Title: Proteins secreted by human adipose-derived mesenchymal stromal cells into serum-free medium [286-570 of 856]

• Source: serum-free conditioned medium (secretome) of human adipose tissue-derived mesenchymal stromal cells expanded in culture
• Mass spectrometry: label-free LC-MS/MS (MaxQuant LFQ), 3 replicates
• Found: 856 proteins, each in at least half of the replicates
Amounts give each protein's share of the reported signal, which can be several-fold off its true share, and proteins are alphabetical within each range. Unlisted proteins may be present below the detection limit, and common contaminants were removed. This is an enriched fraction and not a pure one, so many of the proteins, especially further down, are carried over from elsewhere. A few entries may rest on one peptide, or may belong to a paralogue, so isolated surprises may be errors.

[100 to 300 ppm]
gene_name	protein_name	usual_location
ALDOC	Fructose-bisphosphate aldolase C	
ARPC1B	Actin-related protein 2/3 complex subunit 1B	cytoplasm and cytoskeleton
ATP6AP2	Renin receptor	endoplasmic reticulum and lysosome
B4GALT5	Beta-1,4-galactosyltransferase 5	Golgi
BTD	Biotinidase	secreted and extracellular space
CCT2	T-complex protein 1 subunit beta	cytoplasm
CCT3	T-complex protein 1 subunit gamma	cytoplasm
CCT4	T-complex protein 1 subunit delta	cytoplasm and melanosome
CCT6A	T-complex protein 1 subunit zeta	cytoplasm
CHID1	Chitinase domain-containing protein 1	secreted and lysosome
CLN5	Bis(monoacylglycero)phosphate synthase CLN5	lysosome and membrane
COL7A1	Collagen alpha-1(VII) chain	secreted and extracellular space
COPA	Coatomer subunit alpha	cytoplasm and Golgi
COPB1	Coatomer subunit beta	cytoplasm and Golgi
DNAJC3	DnaJ homolog subfamily C member 3	endoplasmic reticulum
DPP7	Dipeptidyl peptidase 2	lysosome and cytoplasmic vesicle
FAM20C	Extracellular serine/threonine protein kinase FAM20C	Golgi and secreted
FST	Follistatin	secreted and nucleus
FTL	Ferritin light chain	cytoplasmic vesicle and autophagosome
GALNS	N-acetylgalactosamine-6-sulfatase	lysosome
GOT1	Aspartate aminotransferase, cytoplasmic	cytoplasm
HARS1	Histidine--tRNA ligase, cytoplasmic	cytoplasm
HNRNPK	Heterogeneous nuclear ribonucleoprotein K	cytoplasm and nucleus
HSPA1B/HSPA1A	Heat shock 70 kDa protein 1B	cytoplasm and cytoskeleton
IDH1	Isocitrate dehydrogenase [NADP] cytoplasmic	cytoplasm and cytosol
ILF2	Interleukin enhancer-binding factor 2	nucleus and nucleolus
ILF3	Interleukin enhancer-binding factor 3	nucleus and nucleolus
KPNA3	Importin subunit alpha-4	cytoplasm and nucleus
KPNB1	Importin subunit beta-1	cytoplasm and nucleus
LAMP2	Lysosome-associated membrane glycoprotein 2	lysosome and endosome membrane
LTBP1	Latent-transforming growth factor beta-binding protein 1	secreted and extracellular space
MAN2B1	Lysosomal alpha-mannosidase	lysosome
NIBAN2	Protein Niban 2	cytoplasm and cytosol
NPEPPS	Puromycin-sensitive aminopeptidase	cytoplasm and cytosol
OAF	Out at first protein homolog	
P3H1	Prolyl 3-hydroxylase 1	endoplasmic reticulum and secreted
PABPC1	Polyadenylate-binding protein 1	cytoplasm and stress granule
PDCD6IP	Programmed cell death 6-interacting protein	cytoplasm and cytosol
PFN1	Profilin-1	cytoplasm and cytoskeleton
PSMA4	Proteasome subunit alpha type-4	cytoplasm and nucleus
RARRES2	Retinoic acid receptor responder protein 2	secreted
RPLP0/RPLP0P6	Large ribosomal subunit protein uL10	nucleus and cytoplasm
SET/SETSIP	Protein SET	cytoplasm and cytosol
SGSH	N-sulphoglucosamine sulphohydrolase	lysosome
SMPD1	Sphingomyelin phosphodiesterase	lysosome and lipid droplet
SNX9	Sorting nexin-9	cytoplasmic vesicle membrane and cell membrane
STC1	Stanniocalcin-1	secreted
TALDO1	Transaldolase	nucleus and cytoplasm
TCP1	T-complex protein 1 subunit alpha	cytoplasm and cytosol
UCHL1	Ubiquitin carboxyl-terminal hydrolase isozyme L1	cytoplasm and endoplasmic reticulum
VPS35	Vacuolar protein sorting-associated protein 35	cytoplasm and membrane
WDR1	WD repeat-containing protein 1	cytoplasm and cytoskeleton
YWHAZ	14-3-3 protein zeta/delta	cytoplasm and melanosome

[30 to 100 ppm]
gene_name	protein_name	usual_location
AARS1	Alanine--tRNA ligase, cytoplasmic	cytoplasm and nucleus
ADAM10	Disintegrin and metalloproteinase domain-containing protein 10	cell membrane and Golgi
ADAMTSL1	ADAMTS-like protein 1	secreted and extracellular space
ADGRL2	Adhesion G protein-coupled receptor L2	postsynaptic cell membrane
ADH5	Alcohol dehydrogenase class-3	cytoplasm
AHCY	Adenosylhomocysteinase	cytoplasm and melanosome
AKR1A1	Aldo-keto reductase family 1 member A1	cytoplasm and cytosol
AP2A1	AP-2 complex subunit alpha-1	cell membrane and membrane
APEX1	DNA repair nuclease/redox regulator APEX1	nucleus and nucleolus
APLP2	Amyloid beta precursor like protein 2	cell membrane and nucleus
APOE	Apolipoprotein E	secreted and extracellular space
ATP6V1A	V-type proton ATPase catalytic subunit A	cytoplasm and cytosol
ATP6V1B2/ATP6V1B1	V-type proton ATPase subunit B, brain isoform	apical cell membrane and melanosome
AXL	Tyrosine-protein kinase receptor UFO	cell membrane
B2M	Beta-2-microglobulin	secreted and cell surface
B4GAT1	Beta-1,4-glucuronyltransferase 1	Golgi
C1QTNF1	Complement C1q tumor necrosis factor-related protein 1	secreted
CA12	Carbonic anhydrase 12	membrane and cell membrane
CAP1	Adenylyl cyclase-associated protein 1	cell membrane
CAPN1	Calpain-1 catalytic subunit	cytoplasm and cell membrane
CAPZA1	F-actin-capping protein subunit alpha-1	cytoplasm and cytoskeleton
CAPZB	F-actin-capping protein subunit beta	cytoplasm and cytoskeleton
CARS1	Cysteine--tRNA ligase, cytoplasmic	cytoplasm
CAVIN1	Caveolae-associated protein 1	membrane and caveola
CBR1	Carbonyl reductase [NADPH] 1	cytoplasm
CCT5	T-complex protein 1 subunit epsilon	cytoplasm and cytoskeleton
CCT7	T-complex protein 1 subunit eta	cytoplasm
CDH11	Cadherin-11	cell membrane
CFL1	Cofilin-1	nucleus and cytoplasm
CLIC1	Chloride intracellular channel protein 1	nucleus and cytoplasm
CLIC4	Chloride intracellular channel protein 4	cytoplasm and cytoskeleton
CNDP2	Cytosolic non-specific dipeptidase	cytoplasm
COL14A1	Collagen alpha-1(XIV) chain	secreted and extracellular space
COL18A1	Collagen alpha-1(XVIII) chain	secreted and extracellular space
COL4A1	Collagen alpha-1(IV) chain	secreted and extracellular space
COL8A1	Collagen alpha-1(VIII) chain	secreted and extracellular space
COPB2	Coatomer subunit beta'	cytoplasm and cytosol
COPG1	Coatomer subunit gamma-1	cytoplasm and Golgi
CREG1	Protein CREG1	secreted
CTSC	Dipeptidyl peptidase 1	lysosome
DAG1	Dystroglycan 1	secreted and extracellular space
DARS1	Aspartate--tRNA ligase, cytoplasmic	cytoplasm and cytosol
DNASE2	Deoxyribonuclease-2-alpha	lysosome
DPT	Dermatopontin	secreted and extracellular space
DPYSL3	Dihydropyrimidinase-related protein 3	cytoplasm and cell projection
EEA1	Early endosome antigen 1	cytoplasm and early endosome membrane
EIF3B	Eukaryotic translation initiation factor 3 subunit B	cytoplasm and stress granule
ELN	Elastin	secreted and extracellular space
ENG	Endoglin	cell membrane
ERAP1	Endoplasmic reticulum aminopeptidase 1	endoplasmic reticulum
ERAP2	Endoplasmic reticulum aminopeptidase 2	endoplasmic reticulum
ERO1A	ERO1-like protein alpha	endoplasmic reticulum and Golgi
ERP29	Endoplasmic reticulum resident protein 29	endoplasmic reticulum and melanosome
ERP44	Endoplasmic reticulum resident protein 44	endoplasmic reticulum
FAM20A	Pseudokinase FAM20A	secreted and Golgi
FASN	Fatty acid synthase	cytoplasm and melanosome
FKBP4	Peptidyl-prolyl cis-trans isomerase FKBP4	cytoplasm and cytosol
FUCA1	Tissue alpha-L-fucosidase	lysosome
FUCA2	Plasma alpha-L-fucosidase	secreted
G6PD	Glucose-6-phosphate 1-dehydrogenase	cytoplasm and cytosol
GAA	Lysosomal alpha-glucosidase	lysosome
GALNT2	Polypeptide N-acetylgalactosaminyltransferase 2	Golgi and secreted
GDI1	Rab GDP dissociation inhibitor alpha	cytoplasm and Golgi
GLB1	Beta-galactosidase	lysosome and cytoplasm
GLOD4	Glyoxalase domain-containing protein 4	mitochondrion
GNB1/GNB4/GNB2	Guanine nucleotide-binding protein G(I)/G(S)/G(T) subunit beta-1	
GNPTG	N-acetylglucosamine-1-phosphotransferase subunit gamma	secreted and Golgi
GOLM1	Golgi membrane protein 1	Golgi
GOT2	Aspartate aminotransferase, mitochondrial	mitochondrion and cell membrane
GPC1	Glypican-1	cell membrane and endosome
GSR	Glutathione reductase, mitochondrial	mitochondrion and cytoplasm
GSTO1	Glutathione S-transferase omega-1	cytoplasm and cytosol
H4C1	Histone H4	nucleus and chromosome
HDGF	Hepatoma-derived growth factor	nucleus and cytoplasm
HK1	Hexokinase-1	mitochondrion and cytoplasm
HLA-C	HLA class I histocompatibility antigen, C alpha chain	cell membrane and endoplasmic reticulum
HMGB1	High mobility group protein B1	nucleus and chromosome
HMOX1	Heme oxygenase 1	endoplasmic reticulum
HNRNPAB	Heterogeneous nuclear ribonucleoprotein A/B	nucleus and cytoplasm
HNRNPD	Heterogeneous nuclear ribonucleoprotein D0	nucleus and cytoplasm
HSP90AB2P	Putative heat shock protein HSP 90-beta 2	cytoplasm
HSPA9	Stress-70 protein, mitochondrial	mitochondrion and nucleus
HSPB1	Heat shock protein beta-1	cytoplasm and nucleus
HYOU1	Hypoxia up-regulated protein 1	endoplasmic reticulum
IAH1	Isoamyl acetate-hydrolyzing esterase 1 homolog	
IDUA	Alpha-L-iduronidase	lysosome
IL4I1	L-amino-acid oxidase	secreted and lysosome
IPO5	Importin-5	cytoplasm and nucleus
ITGB1	Integrin beta-1	cell membrane and cell projection
ITGBL1	Integrin beta-like protein 1	secreted
JUP	Junction plakoglobin	cell junction and adherens junction
LAP3	Cytosol aminopeptidase	cytoplasm
LCP1	Plastin-2	cytoplasm and cytoskeleton
LGALS3	Galectin-3	cytoplasm and nucleus
LIF	Leukemia inhibitory factor	secreted
LOXL1	Lysyl oxidase homolog 1	secreted and extracellular space
LRP1	Prolow-density lipoprotein receptor-related protein 1	cell membrane and membrane
LRRC15	Leucine-rich repeat-containing protein 15	cell membrane
LTA4H	Leukotriene A-4 hydrolase	cytoplasm
MAN2A1	Alpha-mannosidase 2	Golgi
MAN2B2	Epididymis-specific alpha-mannosidase	secreted
METRNL	Meteorin-like protein	secreted
MFAP2	Microfibrillar-associated protein 2	secreted and extracellular space
MFAP5	Microfibrillar-associated protein 5	secreted and extracellular space
MINPP1	Multiple inositol polyphosphate phosphatase 1	endoplasmic reticulum and secreted
MME	Neprilysin	cell membrane
MOXD1	DBH-like monooxygenase protein 1	endoplasmic reticulum
MRC2	C-type mannose receptor 2	membrane
MXRA5	Matrix-remodeling-associated protein 5	secreted
NACA	Nascent polypeptide-associated complex subunit alpha	cytoplasm and nucleus
NEU1	Sialidase-1	lysosome and cell membrane
NNMT	Nicotinamide N-methyltransferase	cytoplasm
NPC2	NPC intracellular cholesterol transporter 2	secreted and endoplasmic reticulum
NT5E	5'-nucleotidase	cell membrane
OLFML1	Olfactomedin-like protein 1	secreted
OLFML2B	Olfactomedin-like protein 2B	secreted
OTUB1	Ubiquitin thioesterase OTUB1	cytoplasm
P4HA1	Prolyl 4-hydroxylase subunit alpha-1	endoplasmic reticulum
PAFAH1B1	Platelet-activating factor acetylhydrolase IB subunit beta	cytoplasm and cytoskeleton
PARVA	Alpha-parvin	cell junction and focal adhesion
PCBP1/PCBP3	Poly(rC)-binding protein 1	nucleus and cytoplasm
PCSK9	Proprotein convertase subtilisin/kexin type 9	cytoplasm and secreted
PDGFD	Platelet-derived growth factor D	secreted
PDGFRA	Platelet-derived growth factor receptor alpha	cell membrane and cell projection
PDGFRB	Platelet-derived growth factor receptor beta	cell membrane and cytoplasmic vesicle
PDGFRL	Platelet-derived growth factor receptor-like protein	secreted
PEBP1	Phosphatidylethanolamine-binding protein 1	cytoplasm
PGLS	6-phosphogluconolactonase	cytoplasm
PGM1	Phosphoglucomutase-1	cytoplasm
PGM3	Phosphoacetylglucosamine mutase	
PHGDH	D-3-phosphoglycerate dehydrogenase	
PLD3	5'-3' exonuclease PLD3	endoplasmic reticulum and lysosome
PNP	Purine nucleoside phosphorylase	cytoplasm
PPIA	Peptidyl-prolyl cis-trans isomerase A	cytoplasm and secreted
PPP2R1A	Serine/threonine-protein phosphatase 2A 65 kDa regulatory subunit A alpha isoform	cytoplasm and nucleus
PRCP	Lysosomal Pro-X carboxypeptidase	lysosome
PRDX2	Peroxiredoxin-2	cytoplasm
PRELP	Prolargin	secreted and extracellular space
PSMA2	Proteasome subunit alpha type-2	cytoplasm and nucleus
PSMA3	Proteasome subunit alpha type-3	cytoplasm and nucleus
PSMA5	Proteasome subunit alpha type-5	cytoplasm and nucleus
PSMB1	Proteasome subunit beta type-1	cytoplasm and nucleus
PSMB4	Proteasome subunit beta type-4	cytoplasm and nucleus
PSMB5	Proteasome subunit beta type-5	cytoplasm and nucleus
PSMD2	26S proteasome non-ATPase regulatory subunit 2	
PSME1	Proteasome activator complex subunit 1	
PTGDS	Prostaglandin-H2 D-isomerase	rough endoplasmic reticulum and nucleus
PTK7	Inactive tyrosine-protein kinase 7	membrane and cell junction
PYGB	Glycogen phosphorylase, brain form	
QPCT	Glutaminyl-peptide cyclotransferase	secreted
RACK1	Small ribosomal subunit protein RACK1	cell membrane and cytoplasm
RARS1	Arginine--tRNA ligase, cytoplasmic	cytoplasm and cytosol
RBBP4	Histone-binding protein RBBP4	nucleus and chromosome
RDX	Radixin	cell membrane and cytoplasm
RNH1	Ribonuclease inhibitor	cytoplasm and nucleus
RNPEP	Aminopeptidase B	secreted
RPS3	Small ribosomal subunit protein uS3	cytoplasm and nucleus
RPSA	Small ribosomal subunit protein uS2	cell membrane and cytoplasm
RRBP1	Ribosome-binding protein 1	endoplasmic reticulum
RSU1	Ras suppressor protein 1	
RUVBL2	RuvB-like 2	nucleus and nucleoplasm
SCARB2	Lysosome membrane protein 2	lysosome
SCPEP1	Retinoid-inducible serine carboxypeptidase	secreted
SDCBP	Syntenin-1	cell junction and focal adhesion
SEC23A	Protein transport protein Sec23A	cytoplasmic vesicle and copii-coated vesicle membrane
SEMA3C	Semaphorin-3C	secreted
SEPTIN11	Septin-11	cytoplasm and cytoskeleton
SEPTIN2	Septin-2	cytoplasm and cytoskeleton
SEPTIN7	Septin-7	cytoplasm and chromosome
SERPINB1	Leukocyte elastase inhibitor	secreted and cytoplasm
SF3B3	Splicing factor 3B subunit 3	nucleus
SFPQ	Splicing factor, proline- and glutamine-rich	nucleus and cytoplasm
SLC3A2	Amino acid transporter heavy chain SLC3A2	apical cell membrane and cell membrane
SMPDL3A	Cyclic GMP-AMP phosphodiesterase SMPDL3A	secreted
SND1	Staphylococcal nuclease domain-containing protein 1	cytoplasm and nucleus
ST13P4/ST13/ST13P5	Putative protein FAM10A4	cytoplasm
STAT1	Signal transducer and activator of transcription 1-alpha/beta	cytoplasm and nucleus
SVEP1	Sushi, von Willebrand factor type A, EGF and pentraxin domain-containing protein 1	secreted and nucleus
TAGLN	Transgelin	cytoplasm
TARS1	Threonine--tRNA ligase 1, cytoplasmic	cytoplasm
TGM2	Protein-glutamine gamma-glutamyltransferase 2	cytoplasm and cytosol
THBS3	Thrombospondin-3	
TNFRSF11B	Tumor necrosis factor receptor superfamily member 11B	secreted
TUBA1A/TUBA3E	Tubulin alpha-1A chain	cytoplasm and cytoskeleton
TUBB4B	Tubulin beta-4B chain	cytoplasm and cytoskeleton
TWF1	Twinfilin-1	cytoplasm and cytoskeleton
TWF2	Twinfilin-2	cytoplasm and cytoskeleton
UGDH	UDP-glucose 6-dehydrogenase	
UGGT1	UDP-glucose:glycoprotein glucosyltransferase 1	endoplasmic reticulum
USP14	Ubiquitin carboxyl-terminal hydrolase 14	cytoplasm and cell membrane
VEGFC	Vascular endothelial growth factor C	secreted
VPS26A	Vacuolar protein sorting-associated protein 26A	cytoplasm and endosome membrane
XPO1	Exportin-1	cytoplasm and nucleus
XRCC5	X-ray repair cross-complementing protein 5	nucleus and nucleolus
XRCC6	X-ray repair cross-complementing protein 6	nucleus and chromosome
YWHAG	14-3-3 protein gamma	cytoplasm and cytosol

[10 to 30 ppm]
gene_name	description	usual_location
ALCAM	CD166 antigen	cell membrane and cell projection
ANP32B	Acidic leucine-rich nuclear phosphoprotein 32 family member B	nucleus and cytoplasm
APEH	Acylamino-acid-releasing enzyme	cytoplasm
ARCN1	Coatomer subunit delta	cytoplasm and Golgi
ATRN	Attractin	cell membrane and secreted
CAPG	Macrophage-capping protein	nucleus and cytoplasm
CAPN2	Calpain-2 catalytic subunit	cytoplasm and cell membrane
CDH13	Cadherin-13	cell membrane and cytoplasm
DDAH1	N(G),N(G)-dimethylarginine dimethylaminohydrolase 1	
DPP3	Dipeptidyl peptidase 3	cytoplasm and cytosol
EHD2	EH domain-containing protein 2	cell membrane and membrane
EIF2S3/EIF2S3B	Eukaryotic translation initiation factor 2 subunit 3	cytoplasm and cytosol
EIF3A	Eukaryotic translation initiation factor 3 subunit A	cytoplasm
ETF1	Eukaryotic peptide chain release factor subunit 1	cytoplasm
EZR	Ezrin	apical cell membrane and cell projection
GNAI2	Guanine nucleotide-binding protein G(i) subunit alpha-2	cytoplasm and cytoskeleton
GSS	Glutathione synthetase	
KHSRP	Far upstream element-binding protein 2	nucleus and cytoplasm
LAMA2	Laminin subunit alpha-2	secreted and extracellular space
LMNB2	Lamin-B2	nucleus
MGAT1	Alpha-1,3-mannosyl-glycoprotein 2-beta-N-acetylglucosaminyltransferase	Golgi and cytoplasm
NEO1	Neogenin	cell membrane
PPP3CA/PPP3CB	Protein phosphatase 3 catalytic subunit alpha	cytoplasm and cell membrane
PRMT1	Protein arginine N-methyltransferase 1	nucleus and nucleoplasm
PSG5	Pregnancy-specific beta-1-glycoprotein 5	secreted
PSMB3	Proteasome subunit beta type-3	cytoplasm and nucleus
QPRT	Nicotinate-nucleotide pyrophosphorylase [carboxylating]	
RAN	GTP-binding nuclear protein Ran	nucleus and cytoplasm
RARRES1	Retinoic acid receptor responder protein 1	membrane and secreted
RUVBL1	RuvB-like 1	nucleus and nucleoplasm
SEPTIN9	Septin-9	cytoplasm and cytoskeleton
SIAE	Sialate O-acetylesterase	lysosome and cytoplasm
SNED1	Sushi, nidogen and EGF-like domain-containing protein 1	secreted and extracellular space
TMEM132A	Transmembrane protein 132A	Golgi and endoplasmic reticulum
TXNL1	Thioredoxin-like protein 1	cytoplasm and nucleus
USP5	Ubiquitin carboxyl-terminal hydrolase 5	cytoplasm and stress granule